**Electron-transferring-flavoprotein dehydrogenase (RHTO_06913), Rhodotorula toruloides [M7XIZ1]**

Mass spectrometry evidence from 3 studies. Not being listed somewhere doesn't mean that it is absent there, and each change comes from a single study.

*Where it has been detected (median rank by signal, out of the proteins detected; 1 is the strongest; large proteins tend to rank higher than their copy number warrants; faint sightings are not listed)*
• cultured cells | #980 of 2800 (3 studies, 550 to 1400)

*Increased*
• 120 h stationary phase vs 48 h exponential phase — Rhodotorula toruloides cells grown on xylose in batch bioreactors — 1.5x (n=3)
• 168 h late stationary phase vs 48 h exponential phase — Rhodotorula toruloides cells grown on xylose in batch bioreactors — 1.8x (n=3)